# IL-1β priming of human placenta-derived mesenchymal stromal cells: conditioned medium proteins

Placenta-derived human mesenchymal stromal cells were exposed to the inflammatory cytokine interleukin-1 beta and compared with unprimed cells under normoxia. The proteins released into the culture medium were profiled. IL-1β activates NF-κB signalling, and such priming is used to strengthen the immunomodulatory properties of stromal cell secretomes.

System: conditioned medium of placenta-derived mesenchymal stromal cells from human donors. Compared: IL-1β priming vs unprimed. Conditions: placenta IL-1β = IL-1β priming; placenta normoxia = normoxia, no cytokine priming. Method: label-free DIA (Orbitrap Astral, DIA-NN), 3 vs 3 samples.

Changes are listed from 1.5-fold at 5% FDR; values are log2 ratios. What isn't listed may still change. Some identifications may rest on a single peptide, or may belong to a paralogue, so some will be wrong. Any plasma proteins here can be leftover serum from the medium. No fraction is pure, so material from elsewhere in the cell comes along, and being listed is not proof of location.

Of 6684 proteins compared, 149 were higher and 2 lower in “placenta IL-1β” than in “placenta normoxia”.

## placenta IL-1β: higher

| Symbol | Log2 fold change | Same direction in | q |
| --- | --- | --- | --- |
| CXCL10 | +5.7 | 2/2 | 0.02 |
| CCL20 | +5.2 | 2/2 | 0.05 |
| CXCL3 | +5.2 | 3/3 | 0.02 |
| CXCL2 | +5.0 | 2/2 | 0.02 |
| CXCL8 | +4.7 | 3/3 | 0.02 |
| TSLP | +4.3 | 2/2 | 0.02 |
| IL6 | +3.4 | 3/3 | 0.02 |
| CXCL5 | +3.3 | 3/3 | 0.03 |
| CCL7 | +2.9 | 3/3 | 0.02 |
| MX1 | +2.9 | 2/2 | 0.04 |
| CXCL6 | +2.9 | 3/3 | 0.03 |
| IL7R | +2.8 | 2/2 | 0.02 |
| CCL2 | +2.7 | 3/3 | 0.04 |
| C1QTNF1 | +2.7 | 3/3 | 0.02 |
| LIF | +2.3 | 3/3 | 0.02 |
| PF4V1 | +2.3 | 2/2 | 0.03 |
| NMES1 | +2.3 | 2/2 | 0.04 |
| EREG | +2.3 | 2/2 | 0.05 |
| CFB | +2.1 | 3/3 | 0.02 |
| SDC4 | +2.1 | 3/3 | 0.04 |
| INHBA | +2.0 | 3/3 | 0.03 |
| IFIT1 | +2.0 | 2/2 | 0.04 |
| LAMB3 | +1.9 | 2/2 | 0.04 |
| TNFAIP3 | +1.8 | 3/3 | 0.02 |
| STC1 | +1.8 | 3/3 | 0.02 |
| IFNAR2 | +1.7 | 2/2 | 0.04 |
| TNIP1 | +1.6 | 3/3 | 0.05 |
| ABI3BP | +1.6 | 3/3 | 0.03 |
| PAPPA | +1.6 | 3/3 | 0.02 |
| SERPINB2 | +1.5 | 3/3 | 0.05 |
| TMEM132A | +1.5 | 3/3 | 0.04 |
| CSF1 | +1.4 | 3/3 | 0.03 |
| C1S | +1.4 | 3/3 | 0.02 |
| HS3ST1 | +1.3 | 3/3 | 0.02 |
| C3 | +1.3 | 3/3 | 0.04 |
| RARRES1 | +1.3 | 3/3 | 0.03 |
| CFH | +1.3 | 3/3 | 0.02 |
| NRP2 | +1.3 | 3/3 | 0.03 |
| HAPLN3 | +1.3 | 3/3 | 0.03 |
| HS3ST3A1 | +1.3 | 3/3 | 0.04 |
| B2M | +1.2 | 3/3 | 0.04 |
| A4GALT | +1.2 | 3/3 | 0.04 |
| LDLR | +1.2 | 3/3 | 0.04 |
| HSPA13 | +1.2 | 3/3 | 0.05 |
| C1R | +1.2 | 3/3 | 0.04 |
| QPCT | +1.2 | 3/3 | 0.04 |
| BMP1 | +1.2 | 3/3 | 0.03 |
| ITM2C | +1.2 | 3/3 | 0.03 |
| FSTL3 | +1.2 | 3/3 | 0.03 |
| SSC5D | +1.2 | 3/3 | 0.04 |
| HLA-C | +1.1 | 3/3 | 0.04 |
| MXRA5 | +1.1 | 3/3 | 0.05 |
| COL5A2 | +1.1 | 3/3 | 0.04 |
| B4GALT5 | +1.1 | 3/3 | 0.04 |
| FSTL1 | +1.1 | 3/3 | 0.04 |
| COL8A1 | +1.1 | 3/3 | 0.04 |
| B4GALT1 | +1.1 | 3/3 | 0.03 |
| VCAM1 | +1.1 | 3/3 | 0.04 |
| MFAP2 | +1.1 | 3/3 | 0.05 |
| COL16A1 | +1.1 | 3/3 | 0.04 |
| LFNG | +1.1 | 3/3 | 0.04 |
| COL4A1 | +1.1 | 3/3 | 0.05 |
| SERPINE2 | +1.1 | 3/3 | 0.05 |
| LGALS3BP | +1.1 | 3/3 | 0.04 |
| CCDC60 | +1.1 | 3/3 | 0.04 |
| AGRN | +1.1 | 3/3 | 0.05 |
| XYLT1 | +1.1 | 3/3 | 0.03 |
| GINM1 | +1.1 | 3/3 | 0.05 |
| OAF | +1.1 | 3/3 | 0.03 |
| VEGFC | +1.0 | 3/3 | 0.04 |
| ULBP2 | +1.0 | 3/3 | 0.04 |
| C1RL | +1.0 | 3/3 | 0.05 |
| TFPI | +1.0 | 3/3 | 0.04 |
| GRN | +1.0 | 3/3 | 0.04 |
| IGFBP7 | +1.0 | 3/3 | 0.04 |
| CHST7 | +1.0 | 3/3 | 0.05 |
| CTSO | +1.0 | 3/3 | 0.05 |
| CTBS | +1.0 | 3/3 | 0.04 |
| ANTXR1 | +1.0 | 3/3 | 0.04 |
| METRNL | +1.0 | 3/3 | 0.04 |
| CRIM1 | +0.9 | 3/3 | 0.04 |
| OS9 | +0.9 | 3/3 | 0.04 |
| IDS | +0.9 | 3/3 | 0.04 |
| HSPG2 | +0.9 | 3/3 | 0.04 |
| ST6GALNAC5 | +0.9 | 3/3 | 0.04 |
| SEMA4B | +0.9 | 3/3 | 0.04 |
| HAPLN1 | +0.9 | 3/3 | 0.04 |
| ITFG1 | +0.9 | 3/3 | 0.05 |
| BGN | +0.9 | 3/3 | 0.05 |
| SRPX2 | +0.9 | 3/3 | 0.04 |
| PTPRG | +0.9 | 3/3 | 0.04 |
| EMILIN1 | +0.9 | 3/3 | 0.05 |
| PCDH10 | +0.9 | 3/3 | 0.05 |
| SDF4 | +0.9 | 3/3 | 0.04 |
| MMP2 | +0.9 | 3/3 | 0.05 |
| TPP1 | +0.9 | 3/3 | 0.04 |
| FBN1 | +0.9 | 3/3 | 0.05 |
| FUT11 | +0.9 | 3/3 | 0.04 |
| CLN5 | +0.9 | 3/3 | 0.04 |
| ERAP1 | +0.9 | 3/3 | 0.04 |
| RGMB | +0.9 | 3/3 | 0.05 |
| LRIG1 | +0.9 | 3/3 | 0.05 |
| CTHRC1 | +0.8 | 3/3 | 0.05 |
| SLC22A4 | +0.8 | 3/3 | 0.04 |
| CALU | +0.8 | 3/3 | 0.05 |
| PTPRJ | +0.8 | 3/3 | 0.05 |
| CDH2 | +0.8 | 3/3 | 0.05 |
| CTSB | +0.8 | 3/3 | 0.05 |
| PLXDC2 | +0.8 | 3/3 | 0.04 |
| FGFR1 | +0.8 | 3/3 | 0.05 |
| PVR | +0.8 | 3/3 | 0.04 |
| ADAM10 | +0.8 | 3/3 | 0.05 |
| PSAP | +0.8 | 3/3 | 0.04 |
| CLSTN3 | +0.8 | 3/3 | 0.04 |
| CTSZ | +0.8 | 3/3 | 0.04 |
| EXT1 | +0.8 | 3/3 | 0.04 |
| SEMA5A | +0.8 | 3/3 | 0.05 |
| SMPD1 | +0.8 | 3/3 | 0.04 |
| ADAM17 | +0.8 | 3/3 | 0.05 |
| CDH11 | +0.8 | 3/3 | 0.04 |
| NEO1 | +0.8 | 3/3 | 0.05 |
| MANBA | +0.8 | 3/3 | 0.05 |
| EXTL2 | +0.8 | 3/3 | 0.04 |
| BMPER | +0.8 | 3/3 | 0.04 |
| COL11A2 | +0.8 | 3/3 | 0.05 |
| LTBP4 | +0.8 | 3/3 | 0.05 |
| CTSD | +0.8 | 3/3 | 0.05 |
| TOR1B | +0.8 | 3/3 | 0.05 |
| PLOD3 | +0.8 | 3/3 | 0.05 |
| FAM3C | +0.7 | 3/3 | 0.05 |
| GALNT12 | +0.7 | 3/3 | 0.05 |
| EXT2 | +0.7 | 3/3 | 0.05 |
| QSOX1 | +0.7 | 3/3 | 0.04 |
| SEMA3C | +0.7 | 3/3 | 0.05 |
| MBTPS1 | +0.7 | 3/3 | 0.05 |
| FN1 | +0.7 | 3/3 | 0.05 |
| COL18A1 | +0.7 | 3/3 | 0.05 |
| LAMB2 | +0.7 | 3/3 | 0.05 |
| PTPRK | +0.7 | 3/3 | 0.05 |
| GALNT2 | +0.7 | 3/3 | 0.05 |
| IL6ST | +0.7 | 3/3 | 0.05 |
| COL5A1 | +0.7 | 3/3 | 0.05 |
| MAN2B2 | +0.7 | 3/3 | 0.05 |
| PLA2G15 | +0.7 | 3/3 | 0.05 |
| CHID1 | +0.7 | 3/3 | 0.05 |
| PLOD1 | +0.7 | 3/3 | 0.05 |
| GALNT5 | +0.7 | 3/3 | 0.05 |
| XYLT2 | +0.7 | 3/3 | 0.05 |
| FLRT2 | +0.6 | 3/3 | 0.05 |

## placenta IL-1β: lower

| Symbol | Log2 fold change | Same direction in | q |
| --- | --- | --- | --- |
| THOC2 | -0.8 | 3/3 | 0.05 |
| PTBP2 | -0.7 | 3/3 | 0.05 |

The increases are dominated by NF-κB target chemokines and cytokines: CXCL2, CXCL3, CXCL8, CCL20, CCL2, CCL7, IL-6, LIF and TSLP. The feedback inhibitors TNFAIP3 and TNIP1 rise as well. Interferon-stimulated proteins such as CXCL10, MX1 and IFIT1 also rise, consistent with a secondary interferon response to the cytokine.